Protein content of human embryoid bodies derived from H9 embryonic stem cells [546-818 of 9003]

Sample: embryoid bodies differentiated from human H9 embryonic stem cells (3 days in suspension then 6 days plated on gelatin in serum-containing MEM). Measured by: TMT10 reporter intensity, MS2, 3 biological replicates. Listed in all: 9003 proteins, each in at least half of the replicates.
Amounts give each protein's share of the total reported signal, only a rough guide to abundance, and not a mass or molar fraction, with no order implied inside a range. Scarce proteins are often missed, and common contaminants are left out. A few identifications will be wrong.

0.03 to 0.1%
Gene	Description
ABCE1	ATP-binding cassette sub-family E member 1
ACADM	Medium-chain specific acyl-CoA dehydrogenase, mitochondrial
ACOT7	Cytosolic acyl coenzyme A thioester hydrolase
ADNP	Activity-dependent neuroprotector homeobox protein
ADSS2	Adenylosuccinate synthetase isozyme 2
AGL	Glycogen debranching enzyme
AIMP1	Aminoacyl tRNA synthase complex-interacting multifunctional protein 1
AKR1A1	Aldo-keto reductase family 1 member A1
ALDH18A1	Delta-1-pyrroline-5-carboxylate synthase
ALDH1A1	Aldehyde dehydrogenase 1A1
ALDH6A1	Methylmalonate-semialdehyde/malonate-semialdehyde dehydrogenase [acylating], mitochondrial
ANK3	Ankyrin-3
ANKFY1	Rabankyrin-5
AP2A1	AP-2 complex subunit alpha-1
AP2B1	AP-2 complex subunit beta
AP3D1	AP-3 complex subunit delta-1
ARCN1	Coatomer subunit delta
ARHGEF2	Rho guanine nucleotide exchange factor 2
ASCC3	Activating signal cointegrator 1 complex subunit 3
ATM	Serine-protein kinase ATM
ATP2B4	Plasma membrane calcium-transporting ATPase 4
ATP6V1A	V-type proton ATPase catalytic subunit A
ATXN2L	Ataxin-2-like protein
BHMT	Betaine--homocysteine S-methyltransferase 1
CALU	Calumenin
CAST	Calpastatin
CBX1	Chromobox protein homolog 1
CDC37	Hsp90 co-chaperone Cdc37
CDC42BPB	Serine/threonine-protein kinase MRCK beta
CDC5L	Cell division cycle 5-like protein
CDK11B	Cyclin-dependent kinase 11B
CHAMP1	Chromosome alignment-maintaining phosphoprotein 1
CIT	Citron Rho-interacting kinase
CLASP2	CLIP-associating protein 1
CLIP1	CAP-Gly domain-containing linker protein 1
COL18A1	Collagen alpha-1(XVIII) chain
COPG1	Coatomer subunit gamma-1
COPG2	Coatomer subunit gamma-2
CPSF1	Cleavage and polyadenylation specificity factor subunit 1
CPSF6	Cleavage and polyadenylation specificity factor subunit 6
CROCC	Rootletin
CS	Citrate synthase, mitochondrial
CUL1	Cullin-1
CUL4B	Cullin-4B
DDX19A	ATP-dependent RNA helicase DDX19A
DDX27	Probable ATP-dependent RNA helicase DDX27
DDX42	ATP-dependent RNA helicase DDX42
DEK	Protein DEK
DLD	Dihydrolipoyl dehydrogenase, mitochondrial
DNAJB1	DnaJ homolog subfamily B member 1
DNAJC13	DnaJ homolog subfamily C member 13
DOCK7	Dedicator of cytokinesis protein 7
DPYSL4	Dihydropyrimidinase-related protein 4
DYNC1I2	Cytoplasmic dynein 1 intermediate chain 2
DYNC1LI1	Cytoplasmic dynein 1 light intermediate chain 1
ECHS1	Enoyl-CoA hydratase, mitochondrial
EDC4	Enhancer of mRNA-decapping protein 4
EIF3L	Eukaryotic translation initiation factor 3 subunit L
EIF4G3	Eukaryotic translation initiation factor 4 gamma 3
EIF5A/EIF5AL1	Eukaryotic translation initiation factor 5A-1
EPPK1	Epiplakin
ERC1	ELKS/Rab6-interacting/CAST family member 1
FARSB	Phenylalanine--tRNA ligase beta subunit
FEN1	Flap endonuclease 1
FKBP3	Peptidyl-prolyl cis-trans isomerase FKBP3
FREM2	FRAS1-related extracellular matrix protein 2
G6PD	Glucose-6-phosphate 1-dehydrogenase
GBF1	Golgi-specific brefeldin A-resistance guanine nucleotide exchange factor 1
GCC2	GRIP and coiled-coil domain-containing protein 2
GEMIN5	Gem-associated protein 5
GFPT1	Glutamine--fructose-6-phosphate aminotransferase [isomerizing] 1
GGH	Gamma-glutamyl hydrolase
GNB1	Guanine nucleotide-binding protein G(I)/G(S)/G(T) subunit beta-1
GOLGA4	Golgin subfamily A member 4
GPD2	Glycerol-3-phosphate dehydrogenase, mitochondrial
H1-2	Histone H1.2
HADHB	Trifunctional enzyme subunit beta, mitochondrial
HMGN3	High mobility group nucleosome-binding domain-containing protein 3
HNRNPUL1	Heterogeneous nuclear ribonucleoprotein U-like protein 1
HTATSF1	17S U2 SnRNP complex component HTATSF1
IARS2	Isoleucine--tRNA ligase, mitochondrial
ILF2	Interleukin enhancer-binding factor 2
IMPDH2	Inosine-5'-monophosphate dehydrogenase 2
IQGAP2	Ras GTPase-activating-like protein IQGAP2
ISYNA1	Inositol-3-phosphate synthase 1
ITGA6	Integrin alpha-6
ITGAV	Integrin alpha-V
ITSN1	Intersectin-1
KIF11	Kinesin-like protein KIF11
KIF1A	Kinesin-like protein KIF1A
KIF2A	Kinesin-like protein KIF2A
KIF4A	Chromosome-associated kinesin KIF4A
KIF5C	Kinesin heavy chain isoform 5C
LIN28A	Protein lin-28 homolog A
LONP1	Lon protease homolog, mitochondrial
LUZP1	Leucine zipper protein 1
MACROH2A1	Core histone macro-H2A.1
MAP1A	Microtubule-associated protein 1A
MAP2	Microtubule-associated protein 2
MAPRE1	Microtubule-associated protein RP/EB family member 1
MARS1	Methionine--tRNA ligase, cytoplasmic
MDC1	Mediator of DNA damage checkpoint protein 1
MIA3	Transport and Golgi organization protein 1 homolog
MPDZ	Multiple PDZ domain protein
MYEF2	Myelin expression factor 2
MYO1C	Unconventional myosin-Ic
NAMPT	Nicotinamide phosphoribosyltransferase
NAP1L1	Nucleosome assembly protein 1-like 1
NARS1	Asparagine--tRNA ligase, cytoplasmic
NAT10	RNA cytidine acetyltransferase
NCAPD2	Condensin complex subunit 1
NDUFS1	NADH-ubiquinone oxidoreductase 75 kDa subunit, mitochondrial
NEMF	Ribosome quality control complex subunit NEMF
NOMO2	BOS complex subunit NOMO2
NSD2	Histone-lysine N-methyltransferase NSD2
NUP133	Nuclear pore complex protein Nup133
NUP50	Nuclear pore complex protein Nup50
OPA1	Dynamin-like GTPase OPA1, mitochondrial
PABPC4	Polyadenylate-binding protein 4
PAFAH1B1	Platelet-activating factor acetylhydrolase IB subunit beta
PAK2	Serine/threonine-protein kinase PAK 2
PCM1	Pericentriolar material 1 protein
PDHA1	Pyruvate dehydrogenase E1 component subunit alpha, somatic form, mitochondrial
PDLIM5	PDZ and LIM domain protein 5
PEBP1	Phosphatidylethanolamine-binding protein 1
PFKL	ATP-dependent 6-phosphofructokinase, liver type
PFKP	ATP-dependent 6-phosphofructokinase, platelet type
PGM2	Phosphopentomutase
PHB2	Prohibitin-2
PIK3C2A	Phosphatidylinositol 4-phosphate 3-kinase C2 domain-containing subunit alpha
PNPT1	Polyribonucleotide nucleotidyltransferase 1, mitochondrial
POGZ	Pogo transposable element with ZNF domain
POLA1	DNA polymerase alpha catalytic subunit
POLR2B	DNA-directed RNA polymerase II subunit RPB2
PPM1G	Protein phosphatase 1G
PREP	Prolyl endopeptidase
PRMT5	Protein arginine N-methyltransferase 5
PRPF19	Pre-mRNA-processing factor 19
PRPF40A	Pre-mRNA-processing factor 40 homolog A
PRPS1	Ribose-phosphate pyrophosphokinase 1
PSMA6	Proteasome subunit alpha type-6
PSMC1	26S proteasome regulatory subunit 4
PSMC2	26S proteasome regulatory subunit 7
PSMC3	26S proteasome regulatory subunit 6A
PSMC5	26S proteasome regulatory subunit 8
PSMD13	26S proteasome non-ATPase regulatory subunit 13
PSPC1	Paraspeckle component 1
PTK7	Inactive tyrosine-protein kinase 7
PYGB	Glycogen phosphorylase, brain form
RAB3GAP2	Rab3 GTPase-activating protein non-catalytic subunit
RAI14	Ankycorbin
RALY	RNA-binding protein Raly
RAN	GTP-binding nuclear protein Ran
RBM25	RNA-binding protein 25
RBM26	RNA-binding protein 26
RBM28	RNA-binding protein 28
RBP1	Retinol-binding protein 1
RCN1	Reticulocalbin-1
RDX	Radixin
RNF40	E3 ubiquitin-protein ligase BRE1B
RNPEP	Aminopeptidase B
RO60	RNA-binding protein RO60
ROCK2	Rho-associated protein kinase 2
RPL10	Large ribosomal subunit protein uL16
RPL18	Large ribosomal subunit protein eL18
RPL24	Large ribosomal subunit protein eL24
RPL7A	Large ribosomal subunit protein eL8
RPLP0/RPLP0P6	Large ribosomal subunit protein uL10
RPS10	
RPS12	Small ribosomal subunit protein eS12
RPS16	Small ribosomal subunit protein uS9
RPS19	Small ribosomal subunit protein eS19
RPS8	Small ribosomal subunit protein eS8
RPSA	Small ribosomal subunit protein uS2
RSF1	Remodeling and spacing factor 1
RUVBL1	RuvB-like 1
SAE1	SUMO-activating enzyme subunit 1
SARS1	Serine--tRNA ligase, cytoplasmic
SEC23IP	SEC23-interacting protein
SERBP1	SERPINE1 mRNA-binding protein 1
SET/SETSIP	Protein SET
SH3PXD2B	SH3 and PX domain-containing protein 2B
SLK	STE20-like serine/threonine-protein kinase
SMARCD1	SWI/SNF-related matrix-associated actin-dependent regulator of chromatin subfamily D member 1
SMS	Spermine synthase
SNRNP70	U1 small nuclear ribonucleoprotein 70 kDa
SRP54	Signal recognition particle subunit SRP54
SRP68	Signal recognition particle subunit SRP68
SRP72	Signal recognition particle subunit SRP72
SRSF3	Serine/arginine-rich splicing factor 3
ST13/ST13P4/ST13P5	Hsc70-interacting protein
STAT1	Signal transducer and activator of transcription 1-alpha/beta
STAU1	Double-stranded RNA-binding protein Staufen homolog 1
STK26	Serine/threonine-protein kinase 26
STMN1	Stathmin
SUPT6H	Transcription elongation factor SPT6
SWAP70	Switch-associated protein 70
SYNCRIP	Heterogeneous nuclear ribonucleoprotein Q
TCERG1	Transcription elongation regulator 1
THOC2	THO complex subunit 2
THOP1	Thimet oligopeptidase
TOMM70	Mitochondrial import receptor subunit TOM70
TRA2B	Transformer-2 protein homolog beta
TRIM71	E3 ubiquitin-protein ligase TRIM71
TRRAP	Transformation/transcription domain-associated protein
U2AF2	Splicing factor U2AF 65 kDa subunit
U2SURP	U2 snRNP-associated SURP motif-containing protein
UBAP2L	Ubiquitin-associated protein 2-like
UBR5	E3 ubiquitin-protein ligase UBR5
USO1	General vesicular transport factor p115
UTP20	Small subunit processome component 20 homolog
VRK1	Serine/threonine-protein kinase VRK1
WARS1	Tryptophan--tRNA ligase, cytoplasmic
XPO7	Exportin-7
YBX1	Y-box-binding protein 1
YLPM1	YLP motif-containing protein 1
ZMYM2	Zinc finger MYM-type protein 2
ZMYND8	Zinc finger MYND-type containing 8

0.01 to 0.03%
Gene name	Name
AGO2	Protein argonaute-2
AHCTF1	Protein ELYS
AHSA1	Activator of 90 kDa heat shock protein ATPase homolog 1
APEH	Acylamino-acid-releasing enzyme
ATAD3B	ATPase family AAA domain-containing protein 3B
BCAT1	Branched-chain-amino-acid aminotransferase, cytosolic
BLMH	Bleomycin hydrolase
BZW2	eIF5-mimic protein 1
CNN1	Calponin-1
COL1A2	Collagen alpha-2(I) chain
CORO1C	Coronin-1C
CTNNA2	Catenin alpha-2
CTPS2	CTP synthase 2
CTTN	Src substrate cortactin
CUL5	Cullin-5
DSG2	Desmoglein-2
ENO2	Gamma-enolase
GTF3C4	General transcription factor 3C polypeptide 4
HBS1L	HBS1-like protein
HELLS	Lymphoid-specific helicase
HK2	Hexokinase-2
KNTC1	Kinetochore-associated protein 1
LIG1	DNA ligase 1
LIMA1	LIM domain and actin-binding protein 1
MSI1	RNA-binding protein Musashi homolog 1
MYO9B	Unconventional myosin-IXb
NCBP1	Nuclear cap-binding protein subunit 1
NNT	NAD(P) transhydrogenase, mitochondrial
OXCT1	Succinyl-CoA:3-ketoacid coenzyme A transferase 1, mitochondrial
PDIA6	Protein disulfide-isomerase A6
PLAA	Phospholipase A-2-activating protein
PRPF31	U4/U6 small nuclear ribonucleoprotein Prp31
PTGES3	Prostaglandin E synthase 3
PTK2	Focal adhesion kinase 1
PTMA	Prothymosin alpha
RBBP7	Histone-binding protein RBBP7
RBM15	RNA-binding protein 15
RBM39	RNA-binding protein 39
RNF20	E3 ubiquitin-protein ligase BRE1A
RPL23A	Large ribosomal subunit protein uL23
RPL32	Large ribosomal subunit protein eL32
RSL1D1	Ribosomal L1 domain-containing protein 1
RUFY1	RUN and FYVE domain-containing protein 1
SDHA	Succinate dehydrogenase [ubiquinone] flavoprotein subunit, mitochondrial
SLC3A2	Amino acid transporter heavy chain SLC3A2
SPAG9	C-Jun-amino-terminal kinase-interacting protein 4
SRPRA	Signal recognition particle receptor subunit alpha
SUGT1	Protein SGT1 homolog
SYMPK	Symplekin
THUMPD1	THUMP domain-containing protein 1
TXNRD1	Thioredoxin reductase 1, cytoplasmic
UACA	Uveal autoantigen with coiled-coil domains and ankyrin repeats
UFL1	E3 UFM1-protein ligase 1
USP14	Ubiquitin carboxyl-terminal hydrolase 14
WBP11	WW domain-binding protein 11